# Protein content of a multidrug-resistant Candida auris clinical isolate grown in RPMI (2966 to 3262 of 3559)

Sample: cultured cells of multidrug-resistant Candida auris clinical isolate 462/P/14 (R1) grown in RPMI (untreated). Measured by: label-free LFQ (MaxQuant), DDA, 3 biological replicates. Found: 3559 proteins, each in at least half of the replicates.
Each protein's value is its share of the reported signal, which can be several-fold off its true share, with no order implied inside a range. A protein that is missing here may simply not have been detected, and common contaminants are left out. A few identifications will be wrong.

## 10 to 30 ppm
- AAH1 (Adenine deaminase)
- B9J08_000017 (TYR_PHOSPHATASE_2 domain-containing protein)
- B9J08_000043 (YMC020W-like alpha/beta hydrolase domain-containing protein)
- B9J08_000049 (Cell wall synthesis protein KRE9)
- B9J08_000054 (Cellulase domain-containing protein)
- B9J08_000061 (Ribosome biogenesis protein SLX9)
- B9J08_000089 (Uncharacterized protein)
- B9J08_000121 (Uncharacterized protein)
- B9J08_000131 (Uncharacterized protein)
- B9J08_000133 (SMC hinge domain-containing protein)
- B9J08_000166 (Suf domain-containing protein)
- B9J08_000223 (GTP-binding protein YchF)
- B9J08_000231 (Putative mitochondrial carrier protein PET8)
- B9J08_000232 (Sister chromatid cohesion protein DCC1)
- B9J08_000235 (Target of rapamycin complex subunit LST8)
- B9J08_000246 (TLDc domain-containing protein)
- B9J08_000326 (Protoporphyrinogen oxidase)
- B9J08_000356 (Glutamyl-tRNA synthetase)
- B9J08_000378 (Myb-like domain-containing protein)
- B9J08_000407 (Uncharacterized protein)
- B9J08_000421 (JmjC domain-containing protein)
- B9J08_000430 (ADP-ribose 1''-phosphate phosphatase)
- B9J08_000467 (Uncharacterized protein)
- B9J08_000489 (Ran-specific GTPase-activating protein 30)
- B9J08_000515 (NEDD8-activating enzyme E1 catalytic subunit)
- B9J08_000522 (Seryl-tRNA synthetase)
- B9J08_000526 (TPR_REGION domain-containing protein)
- B9J08_000547 (Uncharacterized protein)
- B9J08_000620 (FHA domain-containing protein)
- B9J08_000621 (DASH complex subunit SPC19)
- B9J08_000622 (Octanoyltransferase)
- B9J08_000639 (Abasic site processing protein)
- B9J08_000647 (Mediator of RNA polymerase II transcription subunit 6)
- B9J08_000667 (Transcription initiation factor TFIID subunit 9)
- B9J08_000710 (Zn(2)-C6 fungal-type domain-containing protein)
- B9J08_000720 (ATP-dependent RNA helicase)
- B9J08_000742 (Uncharacterized protein)
- B9J08_000750 (Myb-like domain-containing protein)
- B9J08_000751 (WD_REPEATS_REGION domain-containing protein)
- B9J08_000754 (SAM_MT_RSMB_NOP domain-containing protein)
- B9J08_000758 (AB hydrolase-1 domain-containing protein)
- B9J08_000792 (Uncharacterized protein)
- B9J08_000797 (Major facilitator superfamily (MFS) profile domain-containing protein)
- B9J08_000844 (Uncharacterized protein)
- B9J08_000869 (Uncharacterized protein)
- B9J08_000912 (Golgi apyrase)
- B9J08_000913 (Uncharacterized protein)
- B9J08_000936 (LicD/FKTN/FKRP nucleotidyltransferase domain-containing protein)
- B9J08_000999 (TRAM domain-containing protein)
- B9J08_001009 (Mis12 domain-containing protein)
- B9J08_001030 (Foie-gras_1 domain-containing protein)
- B9J08_001040 (Kinetochore protein Sos7 coiled-coil domain-containing protein)
- B9J08_001080 (Uncharacterized protein)
- B9J08_001088 (NADH dehydrogenase [ubiquinone] 1 alpha subcomplex subunit)
- B9J08_001100 (Uncharacterized protein)
- B9J08_001129 (mRNA export factor GLE1)
- B9J08_001149 (Helicase SWR1)
- B9J08_001158 (PINc domain-containing protein)
- B9J08_001164 (Uncharacterized protein)
- B9J08_001174 (Uncharacterized protein)
- B9J08_001211 (Histone transcription regulator 3 homolog)
- B9J08_001215 (Uncharacterized protein)
- B9J08_001248 (Uncharacterized protein)
- B9J08_001252 (Sm domain-containing protein)
- B9J08_001253 (Derlin)
- B9J08_001254 (Calcium/proton exchanger)
- B9J08_001257 (Uncharacterized protein)
- B9J08_001259 (Vacuolar protein sorting-associated protein 52)
- B9J08_001262 (Csm1 domain-containing protein)
- B9J08_001270 (BZIP domain-containing protein)
- B9J08_001279 (Aldedh domain-containing protein)
- B9J08_001305 (Structural maintenance of chromosomes protein)
- B9J08_001320 (Transcriptional coactivator HFI1/ADA1)
- B9J08_001337 (DNA-directed RNA polymerase)
- B9J08_001343 (General transcription and DNA repair factor IIH helicase subunit XPD)
- B9J08_001417 (B30.2/SPRY domain-containing protein)
- B9J08_001439 (K Homology domain-containing protein)
- B9J08_001486 (Uncharacterized protein)
- B9J08_001514 (SCP2 domain-containing protein)
- B9J08_001545 (Class II aldolase/adducin N-terminal domain-containing protein)
- B9J08_001574 (EngB-type G domain-containing protein)
- B9J08_001580 (PPM-type phosphatase domain-containing protein)
- B9J08_001617 (Uncharacterized protein)
- B9J08_001643 (Uncharacterized protein)
- B9J08_001709 (Rho-GAP domain-containing protein)
- B9J08_001715 (Uridine kinase)
- B9J08_001730 (Uncharacterized protein)
- B9J08_001749 (Uncharacterized protein)
- B9J08_001774 (Cation-transporting ATPase)
- B9J08_001785 (Potassium channel tetramerisation-type BTB domain-containing protein)
- B9J08_001807 (CASTOR ACT domain-containing protein)
- B9J08_001810 (Stress response protein NST1)
- B9J08_001818 (BOD1/SHG1 domain-containing protein)
- B9J08_001855 (Protein OCA4)
- B9J08_001865 (RNA polymerase II subunit B1 CTD phosphatase RPAP2 homolog)
- B9J08_001892 (Oxo-4-hydroxy-4-carboxy-5-ureidoimidazoline decarboxylase domain-containing protein)
- B9J08_001941 (18S rRNA factor 2)
- B9J08_001997 (Mannosyltransferase)
- B9J08_002027 (C2H2-type domain-containing protein)
- B9J08_002042 (Protein phosphatase)
- B9J08_002065 (Major facilitator superfamily (MFS) profile domain-containing protein)
- B9J08_002082 (Uncharacterized protein)
- B9J08_002083 (Uncharacterized protein)
- B9J08_002099 (Peptidyl-prolyl cis-trans isomerase)
- B9J08_002111 (Bromo domain-containing protein)
- B9J08_002128 (Transcription factor BYE1)
- B9J08_002154 (BUD22 domain-containing protein)
- B9J08_002180 (Pali-domain-containing protein)
- B9J08_002187 (MATE efflux family protein)
- B9J08_002197 (DNA repair protein RAD5)
- B9J08_002211 (Sas10 domain-containing protein)
- B9J08_002254 (Transcriptional regulator)
- B9J08_002270 (PCI domain-containing protein)
- B9J08_002302 (Mso1_Sec1_bdg domain-containing protein)
- B9J08_002304 (RGS domain-containing protein)
- B9J08_002335 (Chromosome transmission fidelity protein 8)
- B9J08_002339 (ATP-dependent RNA helicase)
- B9J08_002343 (VPS37 C-terminal domain-containing protein)
- B9J08_002344 (HTH APSES-type domain-containing protein)
- B9J08_002352 (Magnesium-dependent phosphatase-1)
- B9J08_002373 (Uncharacterized protein)
- B9J08_002386 (Brr6_like_C_C domain-containing protein)
- B9J08_002394 (Nucleolar protein 16)
- B9J08_002405 (KAP NTPase domain-containing protein)
- B9J08_002417 (Uncharacterized protein)
- B9J08_002423 (Sin3 binding protein)
- B9J08_002449 (GTP cyclohydrolase-2)
- B9J08_002475 (Uncharacterized protein)
- B9J08_002491 (P-type Cu(+) transporter)
- B9J08_002499 (Pyr_redox_2 domain-containing protein)
- B9J08_002513 (Probable endonuclease LCL3)
- B9J08_002530 (TIGR01456 family HAD hydrolase)
- B9J08_002544 (Protein kinase domain-containing protein)
- B9J08_002589 (Vacuolar protein sorting-associated protein 29)
- B9J08_002618 (Lon protease homolog 2, peroxisomal)
- B9J08_002623 (Tubulin-folding cofactor D ARM repeats domain-containing protein)
- B9J08_002643 (Rick_17kDa_Anti domain-containing protein)
- B9J08_002668 (Cytochrome P450)
- B9J08_002670 (Uncharacterized protein)
- B9J08_002726 (UspA domain-containing protein)
- B9J08_002730 (Uncharacterized protein)
- B9J08_002850 (Histone deacetylase)
- B9J08_002886 (MFS domain-containing protein)
- B9J08_002899 (Uncharacterized protein)
- B9J08_002902 (Uncharacterized protein)
- B9J08_002913 (U1-type domain-containing protein)
- B9J08_002929 (TIMELESS domain-containing protein)
- B9J08_002946 (SWR1-complex protein 3)
- B9J08_002993 (Protein kinase domain-containing protein)
- B9J08_003045 (Uncharacterized protein)
- B9J08_003047 (Uncharacterized protein)
- B9J08_003066 (Type 1 phosphatases regulator)
- B9J08_003073 (Uncharacterized protein)
- B9J08_003075 (Transcription factor CBF/NF-Y/archaeal histone domain-containing protein)
- B9J08_003080 (RRM domain-containing protein)
- B9J08_003113 (SMP-LTD domain-containing protein)
- B9J08_003117 (Pre-mRNA-splicing factor CWC25)
- B9J08_003129 (Uncharacterized protein)
- B9J08_003132 (Protein kinase domain-containing protein)
- B9J08_003139 (WD_REPEATS_REGION domain-containing protein)
- B9J08_003140 (Uncharacterized protein)
- B9J08_003150 (WD_REPEATS_REGION domain-containing protein)
- B9J08_003165 (Autophagy-related protein 18)
- B9J08_003182 (CID domain-containing protein)
- B9J08_003184 (Uncharacterized protein)
- B9J08_003197 (BRO1 domain-containing protein)
- B9J08_003227 (Zn(2)-C6 fungal-type domain-containing protein)
- B9J08_003230 (DUF1708 domain-containing protein)
- B9J08_003233 (Uncharacterized protein)
- B9J08_003252 (Aminotran_5 domain-containing protein)
- B9J08_003305 (Cell division control protein 25)
- B9J08_003355 (Autophagy-related protein 1)
- B9J08_003371 (Phosphoglycerate mutase)
- B9J08_003380 (Probable vacuolar protein sorting-associated protein 16 homolog)
- B9J08_003389 (Uncharacterized protein)
- B9J08_003391 (Uncharacterized protein)
- B9J08_003438 (Uncharacterized protein)
- B9J08_003477 (Uncharacterized protein)
- B9J08_003495 (Protein-serine/threonine phosphatase)
- B9J08_003496 (Cysteine protease)
- B9J08_003498 (J domain-containing protein)
- B9J08_003499 (Nitrogen regulatory protein areA GATA-like domain-containing protein)
- B9J08_003519 (Gamma-glutamylcyclotransferase)
- B9J08_003547 (Uncharacterized protein)
- B9J08_003554 (Vps72/YL1 C-terminal domain-containing protein)
- B9J08_003570 (Protein YIP)
- B9J08_003571 (Peptidase A1 domain-containing protein)
- B9J08_003619 (Mediator of RNA polymerase II transcription subunit 15)
- B9J08_003653 (DNA 3-phosphatase)
- B9J08_003683 (Peroxin-20)
- B9J08_003696 (Uncharacterized protein)
- B9J08_003705 (Trafficking protein particle complex II-specific subunit 65 IgD3 domain-containing protein)
- B9J08_003710 (Abscisic acid G-protein coupled receptor-like domain-containing protein)
- B9J08_003726 (Protein kinase domain-containing protein)
- B9J08_003784 (U5 small nuclear ribonucleoprotein 200 kDa helicase)
- B9J08_003808 (Uncharacterized protein)
- B9J08_003858 (Mediator of RNA polymerase II transcription subunit 13)
- B9J08_003864 (CMP/dCMP-type deaminase domain-containing protein)
- B9J08_003868 (Uncharacterized protein)
- B9J08_003877 (C2H2-type domain-containing protein)
- B9J08_003881 (Amino-acid acetyltransferase, mitochondrial)
- B9J08_003946 (ubiquitinyl hydrolase 1)
- B9J08_003984 (Uncharacterized protein)
- B9J08_004022 (Pre-mRNA-splicing factor CWC21)
- B9J08_004029 (Protein kinase domain-containing protein)
- B9J08_004040 (Uncharacterized protein)
- B9J08_004073 (DNA-directed RNA polymerases I, II, and III subunit RPABC2)
- B9J08_004082 (acidPPc domain-containing protein)
- B9J08_004083 (C2 domain-containing protein)
- B9J08_004117 (Low temperature viability protein)
- B9J08_004169 (Uncharacterized protein)
- B9J08_004207 (Uncharacterized protein)
- B9J08_004208 (Uncharacterized protein)
- B9J08_004211 (Uncharacterized protein)
- B9J08_004306 (B30.2/SPRY domain-containing protein)
- B9J08_004310 (HSF_DOMAIN domain-containing protein)
- B9J08_004321 (Uncharacterized protein)
- B9J08_004351 (Ribonuclease T(2))
- B9J08_004368 (Rgp1-domain-containing protein)
- B9J08_004386 (PCI domain-containing protein)
- B9J08_004404 (Uncharacterized protein)
- B9J08_004406 (Atypical serine/threonine protein kinase BUD32)
- B9J08_004419 (HECT-type E3 ubiquitin transferase)
- B9J08_004427 (Mitochondrial carrier protein)
- B9J08_004443 (C2H2-type domain-containing protein)
- B9J08_004447 (Mannosyltransferase)
- B9J08_004514 (Phytanoyl-CoA dioxygenase)
- B9J08_004540 (ATP pyrophosphate-lyase)
- B9J08_004569 (Prefoldin, alpha subunit)
- B9J08_004592 (TPT domain-containing protein)
- B9J08_004627 (PUM-HD domain-containing protein)
- B9J08_004674 (SH3 domain-containing protein)
- B9J08_004692 (Uncharacterized protein)
- B9J08_004694 (SAP30_Sin3_bdg domain-containing protein)
- B9J08_004710 (MAGE domain-containing protein)
- B9J08_004739 (Septum formation protein Maf)
- B9J08_004756 (Uncharacterized protein)
- B9J08_004760 (Inner kinetochore subunit AME1 domain-containing protein)
- B9J08_004772 (Major facilitator superfamily (MFS) profile domain-containing protein)
- B9J08_004791 (DNA_MISMATCH_REPAIR_2 domain-containing protein)
- B9J08_004792 (AB hydrolase-1 domain-containing protein)
- B9J08_004796 (RRM domain-containing protein)
- B9J08_004798 (Ornithine carbamoyltransferase)
- B9J08_004802 (Putative lipoate-protein ligase A)
- B9J08_004805 (Arrestin_C domain-containing protein)
- B9J08_004810 (Serine hydrolase domain-containing protein)
- B9J08_004812 (Uncharacterized protein)
- B9J08_004814 (tRNA pseudouridine(32) synthase)
- B9J08_004836 (JmjC domain-containing protein)
- B9J08_004858 (Patatin-like phospholipase domain-containing protein)
- B9J08_004877 (Uncharacterized protein)
- B9J08_004908 (RING-type domain-containing protein)
- B9J08_004910 (TPR_REGION domain-containing protein)
- B9J08_004985 (Protein BNI4)
- B9J08_004986 (Uncharacterized protein)
- B9J08_005065 (ENDO3c domain-containing protein)
- B9J08_005073 (non-specific serine/threonine protein kinase)
- B9J08_005074 (Chromatin modification-related protein EAF3)
- B9J08_005119 (B-related factor 1)
- B9J08_005133 (Histone acetyltransferase GCN5)
- B9J08_005147 (Uncharacterized protein)
- B9J08_005155 (Zn(2)-C6 fungal-type domain-containing protein)
- B9J08_005248 (Alkyl transferase)
- B9J08_005264 (Guanine deaminase)
- B9J08_005281 (Peptidylprolyl isomerase)
- B9J08_005331 (mitogen-activated protein kinase kinase kinase)
- B9J08_005334 (SAM domain-containing protein)
- B9J08_005341 (Cnd3 domain-containing protein)
- B9J08_005356 (Histone-lysine N-methyltransferase, H3 lysine-4 specific)
- B9J08_005359 (Uncharacterized protein)
- B9J08_005361 (Chromatin modification-related protein EAF7)
- B9J08_005370 (YL1_C domain-containing protein)
- B9J08_005381 (Protein kinase domain-containing protein)
- B9J08_005391 (Mitochondrial DNA polymerase catalytic subunit)
- B9J08_005399 (Uncharacterized protein)
- B9J08_005411 (Double-strand break repair protein)
- B9J08_005416 (Protein YAE1)
- B9J08_005422 (Protein-tyrosine-phosphatase)
- B9J08_005444 (Uncharacterized protein)
- B9J08_005465 (Cytochrome c oxidase assembly protein COX20, mitochondrial)
- B9J08_005506 (HECT domain-containing protein)
- B9J08_005512 (Chloride channel protein)
- B9J08_005530 (N2227 domain-containing protein)
- BNA7 (Kynurenine formamidase)
- CIA1 (Probable cytosolic iron-sulfur protein assembly protein 1)
- KAE1 (tRNA N6-adenosine threonylcarbamoyltransferase)
- MDM10 (Mitochondrial distribution and morphology protein 10)
- MDM12 (Mitochondrial distribution and morphology protein 12)
- MED5 (Mediator of RNA polymerase II transcription subunit 5)
- YAF9 (Protein AF-9 homolog)

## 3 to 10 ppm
- B9J08_001093 (Protein HIR)
- B9J08_001773 (TAFII55_N domain-containing protein)
- B9J08_002451 (ABC transporter domain-containing protein)
- B9J08_002462 (STAS domain-containing protein)
- B9J08_005260 (PSP1 C-terminal domain-containing protein)
- B9J08_005261 (Phosphatidic acid phosphatase type 2/haloperoxidase domain-containing protein)
- GUF1 (Translation factor GUF1, mitochondrial)